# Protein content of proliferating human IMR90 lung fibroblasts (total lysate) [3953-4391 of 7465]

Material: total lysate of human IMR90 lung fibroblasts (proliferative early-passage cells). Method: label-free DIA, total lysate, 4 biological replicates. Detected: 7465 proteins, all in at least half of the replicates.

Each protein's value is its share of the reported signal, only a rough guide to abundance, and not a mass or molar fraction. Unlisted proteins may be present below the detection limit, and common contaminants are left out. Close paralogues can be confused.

rank	gene name	protein	abundance (ppm)
3953	GPR108	Protein GPR108	54
3954	EGLN1	Egl nine homolog 1	54
3955	CHD3	Chromodomain-helicase-DNA-binding protein 3	54
3956	YTHDC2	3'-5' RNA helicase YTHDC2	54
3957	BSDC1	BSD domain-containing protein 1	54
3958	URB1	Nucleolar pre-ribosomal-associated protein 1	54
3959	FDX2	Ferredoxin-2, mitochondrial	54
3960	NOP16	Nucleolar protein 16	54
3961	PSMB10	Proteasome subunit beta type-10	54
3962	METTL5	rRNA N(6)-adenosine-methyltransferase METTL5	54
3963	TRIM22	E3 ubiquitin-protein ligase TRIM22	54
3964	MINDY3	Ubiquitin carboxyl-terminal hydrolase MINDY-3	54
3965	B4GALT7	Beta-1,4-galactosyltransferase 7	54
3966	DNAAF5	Dynein axonemal assembly factor 5	54
3967	PDS5A	Sister chromatid cohesion protein PDS5 homolog A	54
3968	TGFB1	Transforming growth factor beta-1 proprotein	53
3969	PRMT9	Protein arginine N-methyltransferase 9	53
3970	EPG5	Ectopic P granules protein 5 homolog	53
3971	PSMG4	Proteasome assembly chaperone 4	53
3972	TXNRD2	Thioredoxin reductase 2, mitochondrial	53
3973	SRRM1	Serine/arginine repetitive matrix protein 1	53
3974	HDDC2	5'-deoxynucleotidase HDDC2	53
3975	SKIC3	Superkiller complex protein 3	53
3976	PCCB	Propionyl-CoA carboxylase beta chain, mitochondrial	53
3977	RRP8	Ribosomal RNA-processing protein 8	53
3978	ROR1	Inactive tyrosine-protein kinase transmembrane receptor ROR1	53
3979	TMEM120A	Transmembrane protein 120A	53
3980	KATNAL1	Katanin p60 ATPase-containing subunit A-like 1	53
3981	GEM	GTP-binding protein GEM	53
3982	CRYZL1	Quinone oxidoreductase-like protein 1	53
3983	ARSB	Arylsulfatase B	53
3984	RDH10	Retinol dehydrogenase 10	53
3985	F2R	Proteinase-activated receptor 1	53
3986	FTSJ3	pre-rRNA 2'-O-ribose RNA methyltransferase FTSJ3	53
3987	MGAT4B	Alpha-1,3-mannosyl-glycoprotein 4-beta-N-acetylglucosaminyltransferase B	53
3988	DENND3	DENN domain-containing protein 3	53
3989	ATG5	Autophagy protein 5	53
3990	CHUK	Inhibitor of nuclear factor kappa-B kinase subunit alpha	53
3991	LPCAT3	Lysophospholipid acyltransferase 5	53
3992	FABP4	Fatty acid-binding protein, adipocyte	53
3993	OSBPL8	Oxysterol-binding protein-related protein 8	53
3994	TSPYL1	Testis-specific Y-encoded-like protein 1	53
3995	EML4	Echinoderm microtubule-associated protein-like 4	53
3996	CHML	Rab proteins geranylgeranyltransferase component A 2	53
3997	OSBPL3	Oxysterol-binding protein-related protein 3	53
3998	SPATA2L	Spermatogenesis-associated protein 2-like protein	53
3999	KBTBD4	Kelch repeat and BTB domain-containing protein 4	53
4000	NEDD4L	E3 ubiquitin-protein ligase NEDD4-like	53
4001	CDKAL1	Threonylcarbamoyladenosine tRNA methylthiotransferase	52
4002	PCDHGB7	Protocadherin gamma-B7	52
4003	RANBP2	E3 SUMO-protein ligase RanBP2	52
4004	OSGEP	tRNA N6-adenosine threonylcarbamoyltransferase	52
4005	PNN	Pinin	52
4006	DHX16	Pre-mRNA-splicing factor ATP-dependent RNA helicase DHX16	52
4007	AKT2	RAC-beta serine/threonine-protein kinase	52
4008	DTNBP1	Dysbindin	52
4009	UBE2A	Ubiquitin-conjugating enzyme E2 A	52
4010	RFT1	Man(5)GlcNAc(2)-PP-dolichol translocation protein RFT1	52
4011	PIK3R2	Phosphatidylinositol 3-kinase regulatory subunit beta	52
4012	EML2	Echinoderm microtubule-associated protein-like 2	52
4013	CCNA2	Cyclin-A2	52
4014	FNBP4	Formin-binding protein 4	52
4015	PSME4	Proteasome activator complex subunit 4	52
4016	TPST2	Protein-tyrosine sulfotransferase 2	52
4017	EVA1A	Protein eva-1 homolog A	52
4018	AATF	Protein AATF	52
4019	GMFG	Glia maturation factor gamma	52
4020	ZC3H11A	Zinc finger CCCH domain-containing protein 11A	52
4021	SLC44A1	Choline transporter-like protein 1	52
4022	POLR1A	DNA-directed RNA polymerase I subunit RPA1	52
4023	UBE2O	(E3-independent) E2 ubiquitin-conjugating enzyme	52
4024	ALKBH5	RNA demethylase ALKBH5	52
4025	SCAF1	Splicing factor, arginine/serine-rich 19	52
4026	TAF2	Transcription initiation factor TFIID subunit 2	52
4027	SAP130	Histone deacetylase complex subunit SAP130	52
4028	PIP4K2C	Phosphatidylinositol 5-phosphate 4-kinase type-2 gamma	52
4029	LEMD2	LEM domain-containing protein 2	52
4030	RASA3	Ras GTPase-activating protein 3	52
4031	AIFM2	Ferroptosis suppressor protein 1	52
4032	RNF19A	E3 ubiquitin-protein ligase RNF19A	52
4033	PIK3C3	Phosphatidylinositol 3-kinase catalytic subunit type 3	52
4034	PTPN14	Tyrosine-protein phosphatase non-receptor type 14	52
4035	CBS	Cystathionine beta-synthase	52
4036	WDR44	WD repeat-containing protein 44	52
4037	TSPAN9	Tetraspanin-9	52
4038	MRPL40	Large ribosomal subunit protein mL40	52
4039	SARS2	Serine--tRNA ligase, mitochondrial	51
4040	MIX23	Protein MIX23	51
4041	RAF1	RAF proto-oncogene serine/threonine-protein kinase	51
4042	KCTD3	BTB/POZ domain-containing protein KCTD3	51
4043	ARAF	Serine/threonine-protein kinase A-Raf	51
4044	SCLT1	Sodium channel and clathrin linker 1	51
4045	MCUR1	Mitochondrial calcium uniporter regulator 1	51
4046	NOL10	Nucleolar protein 10	51
4047	DCP1A	mRNA-decapping enzyme 1A	51
4048	EXOSC3	Exosome complex component RRP40	51
4049	SMTN	Smoothelin	51
4050	NADK	NAD kinase	51
4051	TONSL	Tonsoku-like protein	51
4052	RAD21	Double-strand-break repair protein rad21 homolog	51
4053	HPF1	Histone PARylation factor 1	51
4054	ITPRID2	Protein ITPRID2	51
4055	COL3A1	Collagen alpha-1(III) chain	51
4056	POMT2	Protein O-mannosyl-transferase 2	51
4057	JMJD8	JmjC domain-containing protein 8	51
4058	SRC	Proto-oncogene tyrosine-protein kinase Src	51
4059	DPY30	Protein dpy-30 homolog	51
4060	MICAL2	[F-actin]-monooxygenase MICAL2	51
4061	ULK3	Serine/threonine-protein kinase ULK3	51
4062	METTL26	Methyltransferase-like 26	51
4063	HEATR1	HEAT repeat-containing protein 1	51
4064	CNOT4	CCR4-NOT transcription complex subunit 4	51
4065	GTPBP6	Putative GTP-binding protein 6	51
4066	CHLSN	Protein cholesin	51
4067	NSUN5	28S rRNA (cytosine-C(5))-methyltransferase	51
4068	AGO2	Protein argonaute-2	51
4069	COG7	Conserved oligomeric Golgi complex subunit 7	51
4070	EVI5	Ecotropic viral integration site 5	51
4071	VPS41	Vacuolar protein sorting-associated protein 41 homolog	51
4072	BLM	RecQ-like DNA helicase BLM	51
4073	ARF1	ADP ribosylation factor 1	51
4074	PLAU	Urokinase-type plasminogen activator	51
4075	MRPS5	Small ribosomal subunit protein uS5m	51
4076	PANK4	4'-phosphopantetheine phosphatase	51
4077	NCOR2	Nuclear receptor corepressor 2	51
4078	MANBAL	Protein MANBAL	51
4079	OXTR	Oxytocin receptor	51
4080	VMA12	Vacuolar ATPase assembly protein VMA12	51
4081	RNF34	E3 ubiquitin-protein ligase RNF34	51
4082	METTL1	tRNA (guanine-N(7)-)-methyltransferase	51
4083	SMDT1	Essential MCU regulator, mitochondrial	51
4084	COX20	Cytochrome c oxidase assembly protein COX20, mitochondrial	51
4085	ASPSCR1	Tether containing UBX domain for GLUT4	51
4086	BMPR1A	Bone morphogenetic protein receptor type-1A	51
4087	ZDHHC9	Palmitoyltransferase ZDHHC9	50
4088	HPS6	BLOC-2 complex member HPS6	50
4089	DHFR	Dihydrofolate reductase	50
4090	TMUB1	Transmembrane and ubiquitin-like domain-containing protein 1	50
4091	RIPK1	Receptor-interacting serine/threonine-protein kinase 1	50
4092	PALS2	Protein PALS2	50
4093	OTUD6B	Deubiquitinase OTUD6B	50
4094	SAMD1	Sterile alpha motif domain-containing protein 1	50
4095	FTSJ1	tRNA (cytidine(32)/guanosine(34)-2'-O)-methyltransferase	50
4096	RGMB	Repulsive guidance molecule B	50
4097	UTP25	U3 small nucleolar RNA-associated protein 25 homolog	50
4098	BMS1	Ribosome biogenesis protein BMS1 homolog	50
4099	STX6	Syntaxin-6	50
4100	PPP1R21	Protein phosphatase 1 regulatory subunit 21	50
4101	SDHC	Succinate dehydrogenase cytochrome b560 subunit, mitochondrial	50
4102	TICAM2	TIR domain-containing adapter molecule 2	50
4103	STK3	Serine/threonine-protein kinase 3	50
4104	MET	Hepatocyte growth factor receptor	50
4105	MPHOSPH10	U3 small nucleolar ribonucleoprotein protein MPP10	50
4106	LRRC17	Leucine-rich repeat-containing protein 17	50
4107	ISY1	Pre-mRNA-splicing factor ISY1 homolog	50
4108	STRN	Striatin	50
4109	CASP6	Caspase-6	50
4110	INTS1	Integrator complex subunit 1	50
4111	VEZT	Vezatin	50
4112	IGSF8	Immunoglobulin superfamily member 8	50
4113	UQCC1	Ubiquinol-cytochrome c reductase complex assembly factor 1	50
4114	EFS	Embryonal Fyn-associated substrate	50
4115	EPS8L2	Epidermal growth factor receptor kinase substrate 8-like protein 2	50
4116	DLG1	Disks large homolog 1	50
4117	RPS6KB1	Ribosomal protein S6 kinase beta-1	50
4118	DUSP14	Dual specificity protein phosphatase 14	50
4119	PAMR1	Inactive serine protease PAMR1	50
4120	VPS37C	Vacuolar protein sorting-associated protein 37C	50
4121	CDK6	Cyclin-dependent kinase 6	50
4122	PDPR	Pyruvate dehydrogenase phosphatase regulatory subunit, mitochondrial	50
4123	TMEM50A	Transmembrane protein 50A	50
4124	UTP20	Small subunit processome component 20 homolog	50
4125	NDUFB7	NADH dehydrogenase [ubiquinone] 1 beta subcomplex subunit 7	50
4126	KLHL21	Kelch-like protein 21	50
4127	MYO5A	Unconventional myosin-Va	50
4128	CEBPZOS	Protein CEBPZOS	50
4129	PRP4K	Serine/threonine-protein kinase PRP4 homolog	50
4130	NCBP2	Nuclear cap-binding protein subunit 2	50
4131	METTL3	N(6)-adenosine-methyltransferase catalytic subunit METTL3	50
4132	HECTD3	E3 ubiquitin-protein ligase HECTD3	50
4133	TK2	Thymidine kinase 2, mitochondrial	50
4134	DCUN1D3	DCN1-like protein 3	50
4135	NDC80	Kinetochore protein NDC80 homolog	49
4136	SLC6A6	Transporter	49
4137	RNF220	E3 ubiquitin-protein ligase RNF220	49
4138	TRPM4	Transient receptor potential cation channel subfamily M member 4	49
4139	PIEZO1	Piezo-type mechanosensitive ion channel component 1	49
4140	TAF7	Transcription initiation factor TFIID subunit 7	49
4141	HPDL	4-hydroxyphenylpyruvate dioxygenase-like protein	49
4142	CDC42EP4	Cdc42 effector protein 4	49
4143	EXD2	Exonuclease 3'-5' domain-containing protein 2	49
4144	RRP7A	Ribosomal RNA-processing protein 7 homolog A	49
4145	FASTKD2	FAST kinase domain-containing protein 2, mitochondrial	49
4146	SMARCA1	SWI/SNF-related matrix-associated actin-dependent regulator of chromatin subfamily A member 1	49
4147	BAG3	BAG family molecular chaperone regulator 3	49
4148	SYDE1	Rho GTPase-activating protein SYDE1	49
4149	PYM1	Partner of Y14 and mago	49
4150	TMEM219	Insulin-like growth factor-binding protein 3 receptor	49
4151	ABLIM3	Actin-binding LIM protein 3	49
4152	C6orf89	Bombesin receptor-activated protein C6orf89	49
4153	TM7SF2	Delta(14)-sterol reductase TM7SF2	49
4154	SCML2	Sex comb on midleg-like protein 2	49
4155	UBAC2	Ubiquitin-associated domain-containing protein 2	49
4156	LRRFIP1	Leucine-rich repeat flightless-interacting protein 1	49
4157	GLRX5	Glutaredoxin-related protein 5, mitochondrial	49
4158	KIF7	Kinesin-like protein KIF7	49
4159	DOHH	Deoxyhypusine hydroxylase	49
4160	NDFIP1	NEDD4 family-interacting protein 1	49
4161	MICU1	Calcium uptake protein 1, mitochondrial	49
4162	C1S	Complement C1s subcomponent	49
4163	TMEM192	Transmembrane protein 192	49
4164	IQGAP3	Ras GTPase-activating-like protein IQGAP3	49
4165	RNF170	E3 ubiquitin-protein ligase RNF170	49
4166	FNTA	Protein farnesyltransferase/geranylgeranyltransferase type-1 subunit alpha	49
4167	AHCTF1	Protein ELYS	49
4168	MSH3	DNA mismatch repair protein Msh3	49
4169	C19orf12	Protein C19orf12	49
4170	XYLT2	Xylosyltransferase 2	49
4171	RBM15B	Putative RNA-binding protein 15B	49
4172	PLSCR1	Phospholipid scramblase 1	49
4173	SMARCAD1	SWI/SNF-related matrix-associated actin-dependent regulator of chromatin subfamily A containing DEAD/H box 1	49
4174	HRH1	Histamine H1 receptor	49
4175	NOP14	Nucleolar protein 14	49
4176	SON	Protein SON	49
4177	SSBP3	Single-stranded DNA-binding protein 3	48
4178	TIMM17B	Mitochondrial import inner membrane translocase subunit Tim17-B	48
4179	ERCC3	General transcription and DNA repair factor IIH helicase/translocase subunit XPB	48
4180	GRIPAP1	GRIP1-associated protein 1	48
4181	THOC1	THO complex subunit 1	48
4182	C18orf21	UPF0711 protein C18orf21	48
4183	FIG4	Polyphosphoinositide phosphatase	48
4184	SERPING1	Plasma protease C1 inhibitor	48
4185	OXA1L	Mitochondrial inner membrane protein OXA1L	48
4186	NDUFA7	NADH dehydrogenase [ubiquinone] 1 alpha subcomplex subunit 7	48
4187	EDEM3	ER degradation-enhancing alpha-mannosidase-like protein 3	48
4188	NCAPH	Condensin complex subunit 2	48
4189	POGZ	Pogo transposable element with ZNF domain	48
4190	PLEKHB2	Pleckstrin homology domain containing B2	48
4191	USP15	Ubiquitin carboxyl-terminal hydrolase 15	48
4192	FRMD4A	FERM domain-containing protein 4A	48
4193	FBXO21	F-box only protein 21	48
4194	FECH	Ferrochelatase, mitochondrial	48
4195	NDN	Necdin	48
4196	SLC4A2	Anion exchange protein 2	48
4197	MAP2K7	Dual specificity mitogen-activated protein kinase kinase 7	48
4198	GCFC2	Intron Large complex component GCFC2	48
4199	MRPL54	Large ribosomal subunit protein mL54	48
4200	PGAP4	GPI-N-acetylgalactosamine transferase PGAP4	48
4201	PGM5	Phosphoglucomutase-like protein 5	48
4202	GFM2	Ribosome-releasing factor 2, mitochondrial	48
4203	ZC2HC1A	Zinc finger C2HC domain-containing protein 1A	48
4204	TMEM87B	Transmembrane protein 87B	48
4205	ELP4	Elongator complex protein 4	48
4206	DCAF6	DDB1- and CUL4-associated factor 6	48
4207	RPE	Ribulose-phosphate 3-epimerase	48
4208	EIF2AK4	eIF-2-alpha kinase GCN2	48
4209	MRPS24	Small ribosomal subunit protein uS3m	48
4210	TMEM200A	Transmembrane protein 200A	48
4211	ANXA3	Annexin A3	48
4212	PRKD1	Serine/threonine-protein kinase D1	48
4213	KRT7	Keratin, type II cytoskeletal 7	48
4214	CLASP1	CLIP-associating protein 1	48
4215	L2HGDH	L-2-hydroxyglutarate dehydrogenase, mitochondrial	48
4216	ITGA7	Integrin alpha-7	48
4217	MRAS	Ras-related protein M-Ras	48
4218	CAMK2G	Calcium/calmodulin-dependent protein kinase type II subunit gamma	48
4219	SNRNP27	U4/U6.U5 small nuclear ribonucleoprotein 27 kDa protein	48
4220	WDR64	WD repeat-containing protein 64	48
4221	RHOJ	Rho-related GTP-binding protein RhoJ	48
4222	ZNF622	Cytoplasmic 60S subunit biogenesis factor ZNF622	48
4223	SERPINB9	Serpin B9	48
4224	ZFP36L2	mRNA decay activator protein ZFP36L2	48
4225	FRMD5	FERM domain-containing protein 5	48
4226	PIK3R4	Phosphoinositide 3-kinase regulatory subunit 4	48
4227	CRISPLD2	Cysteine-rich secretory protein LCCL domain-containing 2	48
4228	SLC9A7	Sodium/hydrogen exchanger 7	48
4229	PRPF3	U4/U6 small nuclear ribonucleoprotein Prp3	48
4230	ABLIM1	Actin-binding LIM protein 1	48
4231	CUX1	Protein CASP	47
4232	CERCAM	Inactive glycosyltransferase 25 family member 3	47
4233	GEMIN2	Gem-associated protein 2	47
4234	GFRA1	GDNF family receptor alpha-1	47
4235	STIM2	Stromal interaction molecule 2	47
4236	CHM	Rab proteins geranylgeranyltransferase component A 1	47
4237	ERCC2	General transcription and DNA repair factor IIH helicase subunit XPD	47
4238	ACAP2	Arf-GAP with coiled-coil, ANK repeat and PH domain-containing protein 2	47
4239	PTGR3	Prostaglandin reductase 3	47
4240	FAM114A2	Protein FAM114A2	47
4241	HSPA2	Heat shock-related 70 kDa protein 2	47
4242	NAT14	Probable N-acetyltransferase 14	47
4243	FOXC2	Forkhead box protein C2	47
4244	MT-ATP8	ATP synthase F(0) complex subunit 8	47
4245	COQ2	4-hydroxybenzoate polyprenyltransferase, mitochondrial	47
4246	PPIG	Peptidyl-prolyl cis-trans isomerase G	47
4247	RRN3	RNA polymerase I-specific transcription initiation factor RRN3	47
4248	PPP1R13L	RelA-associated inhibitor	47
4249	BAZ2A	Bromodomain adjacent to zinc finger domain protein 2A	47
4250	BNIP3	BCL2/adenovirus E1B 19 kDa protein-interacting protein 3	47
4251	PRPF39	Pre-mRNA-processing factor 39	47
4252	TMEM185B	Transmembrane protein 185B	47
4253	C17orf75	Protein Njmu-R1	47
4254	ZNF579	Zinc finger protein 579	47
4255	RBM15	RNA-binding protein 15	47
4256	MAP2K4	Dual specificity mitogen-activated protein kinase kinase 4	47
4257	UST	Uronyl 2-sulfotransferase	47
4258	FGFR1	Fibroblast growth factor receptor 1	47
4259	ZNF629	Zinc finger protein 629	47
4260	NR3C1	Glucocorticoid receptor	47
4261	CTNNBL1	Beta-catenin-like protein 1	47
4262	EIF1AD	Probable RNA-binding protein EIF1AD	47
4263	DST	Dystonin	47
4264	LRRC14	Leucine-rich repeat-containing protein 14	47
4265	ADGRG1	Adhesion G-protein coupled receptor G1	47
4266	NF2	Merlin	47
4267	STX3	Syntaxin-3	47
4268	PARVB	Beta-parvin	47
4269	ARSK	Arylsulfatase K	47
4270	EFNB2	Ephrin-B2	47
4271	ASAP1	Arf-GAP with SH3 domain, ANK repeat and PH domain-containing protein 1	47
4272	LYRM2	LYR motif-containing protein 2	47
4273	MAP3K4	Mitogen-activated protein kinase kinase kinase 4	47
4274	CLCN3	H(+)/Cl(-) exchange transporter 3	46
4275	MACROH2A2	Core histone macro-H2A.2	46
4276	MNAT1	CDK-activating kinase assembly factor MAT1	46
4277	EHMT2	Histone-lysine N-methyltransferase EHMT2	46
4278	ZW10	Centromere/kinetochore protein zw10 homolog	46
4279	NLE1	Notchless protein homolog 1	46
4280	VPS37B	Vacuolar protein sorting-associated protein 37B	46
4281	MORF4L2	Mortality factor 4-like protein 2	46
4282	RNMT	mRNA cap guanine-N(7) methyltransferase	46
4283	RUNX2	Runt-related transcription factor 2	46
4284	ABHD6	Monoacylglycerol lipase ABHD6	46
4285	SCAF4	SR-related and CTD-associated factor 4	46
4286	TMEM223	Transmembrane protein 223	46
4287	EPS8	Epidermal growth factor receptor kinase substrate 8	46
4288	SUMF1	Formylglycine-generating enzyme	46
4289	CHEK1	Serine/threonine-protein kinase Chk1	46
4290	MRPS18B	Small ribosomal subunit protein mS40	46
4291	AAMP	Angio-associated migratory cell protein	46
4292	PTK2	Focal adhesion kinase 1	46
4293	ZMYM4	Zinc finger MYM-type protein 4	46
4294	ASCC2	Activating signal cointegrator 1 complex subunit 2	46
4295	MYO18A	Unconventional myosin-XVIIIa	46
4296	CETN2	Centrin-2	46
4297	EFNB1	Ephrin-B1	46
4298	SH3BP5L	SH3 domain-binding protein 5-like	46
4299	GPATCH1	G patch domain-containing protein 1	46
4300	PLXDC2	Plexin domain-containing protein 2	46
4301	CSTF2	Cleavage stimulation factor subunit 2	46
4302	PTRHD1	Putative peptidyl-tRNA hydrolase PTRHD1	46
4303	LEMD3	Inner nuclear membrane protein Man1	46
4304	FUT11	GDP-fucose protein O-fucosyltransferase 4	46
4305	CTDSP1		46
4306	MBLAC2	Acyl-coenzyme A thioesterase MBLAC2	46
4307	GRK2	Beta-adrenergic receptor kinase 1	46
4308	UTP14A	U3 small nucleolar RNA-associated protein 14 homolog A	46
4309	MUS81	Structure-specific endonuclease subunit MUS81	46
4310	SYNC	Syncoilin	46
4311	CCDC9B	Coiled-coil domain-containing protein 9B	46
4312	DUSP12	Dual specificity protein phosphatase 12	46
4313	TBC1D10B	TBC1 domain family member 10B	46
4314	NAPRT	Nicotinate phosphoribosyltransferase	46
4315	RILPL1	RILP-like protein 1	46
4316	SEC16A	Protein transport protein Sec16A	45
4317	CCDC51	Mitochondrial potassium channel	45
4318	EIF4G3	Eukaryotic translation initiation factor 4 gamma 3	45
4319	TRIR	Telomerase RNA component interacting RNase	45
4320	TSNAX	Translin-associated protein X	45
4321	TUBGCP4	Gamma-tubulin complex component 4	45
4322	NADK2	NAD kinase 2, mitochondrial	45
4323	RPS6KA1	Ribosomal protein S6 kinase alpha-1	45
4324	SELENOS	Selenoprotein S	45
4325	SLC12A2	Solute carrier family 12 member 2	45
4326	PPP1R12C	Protein phosphatase 1 regulatory subunit 12C	45
4327	NDRG1	Protein NDRG1	45
4328	BPGM	Bisphosphoglycerate mutase	45
4329	CWF19L1	CWF19-like protein 1	45
4330	BACE2	Beta-secretase 2	45
4331	LIG1	DNA ligase 1	45
4332	FAT1	Protocadherin Fat 1	45
4333	ISYNA1	Inositol-3-phosphate synthase 1	45
4334	CACNA2D1	Voltage-dependent calcium channel subunit alpha-2/delta-1	45
4335	SYNE3	Nesprin-3	45
4336	DNAJC25	DnaJ homolog subfamily C member 25	45
4337	CHMP7	Charged multivesicular body protein 7	45
4338	CDC42BPB	Serine/threonine-protein kinase MRCK beta	45
4339	DDB2	DNA damage-binding protein 2	45
4340	GAK	Cyclin-G-associated kinase	45
4341	SLC31A1	High affinity copper uptake protein 1	45
4342	UBE2J2	Ubiquitin-conjugating enzyme E2 J2	45
4343	BECN1	Beclin-1	45
4344	KIAA2013	Uncharacterized protein KIAA2013	45
4345	DHX33	ATP-dependent RNA helicase DHX33	45
4346	GALK2	N-acetylgalactosamine kinase	45
4347	CIAO2B	Cytosolic iron-sulfur assembly component 2B	45
4348	DCAF8	DDB1- and CUL4-associated factor 8	45
4349	ITGA4	Integrin alpha-4	45
4350	INTS8	Integrator complex subunit 8	45
4351	MVK	Mevalonate kinase	45
4352	GLUL	Glutamine synthetase	45
4353	VWA8	von Willebrand factor A domain-containing protein 8	45
4354	STBD1	Starch-binding domain-containing protein 1	45
4355	LGMN	Legumain	45
4356	CHD1L	Chromodomain-helicase-DNA-binding protein 1-like	45
4357	ASS1	Argininosuccinate synthase	45
4358	HPCAL1	Hippocalcin-like protein 1	45
4359	CDCA5	Sororin	45
4360	DHX35	Probable ATP-dependent RNA helicase DHX35	45
4361	TBP	TATA-box-binding protein	45
4362	PI4K2B	Phosphatidylinositol 4-kinase type 2-beta	45
4363	SMC6	Structural maintenance of chromosomes protein 6	45
4364	MAN2B2	Epididymis-specific alpha-mannosidase	45
4365	DSCC1	Sister chromatid cohesion protein DCC1	45
4366	HMGXB4	HMG domain-containing protein 4	45
4367	PCDHGC3	Protocadherin gamma-C3	45
4368	TRMT1L	tRNA (guanine(27)-N(2))-dimethyltransferase	45
4369	FAM120C	Constitutive coactivator of PPAR-gamma-like protein 2	45
4370	SAFB2	Scaffold attachment factor B2	45
4371	GAA	Lysosomal alpha-glucosidase	45
4372	VRK2	Serine/threonine-protein kinase VRK2	45
4373	AIDA	Axin interactor, dorsalization-associated protein	45
4374	EPB41L5	Band 4.1-like protein 5	45
4375	RWDD1	RWD domain-containing protein 1	45
4376	ABHD16A	Phosphatidylserine lipase ABHD16A	45
4377	OS9	Protein OS-9	45
4378	TENM3	Teneurin-3	45
4379	CBX6	Chromobox protein homolog 6	45
4380	HAX1	HCLS1-associated protein X-1	45
4381	TRIO	Triple functional domain protein	45
4382	TBC1D9B	TBC1 domain family member 9B	44
4383	FOXP1	Forkhead box protein P1	44
4384	SPECC1	Cytospin-B	44
4385	ANKMY2	Ankyrin repeat and MYND domain-containing protein 2	44
4386	CTIF	CBP80/20-dependent translation initiation factor	44
4387	LIG3	DNA ligase 3	44
4388	KIFC1	Kinesin-like protein KIFC1	44
4389	DDX55	ATP-dependent RNA helicase DDX55	44
4390	PREB	Guanine nucleotide-exchange factor SEC12	44
4391	LOXL1	Lysyl oxidase homolog 1	44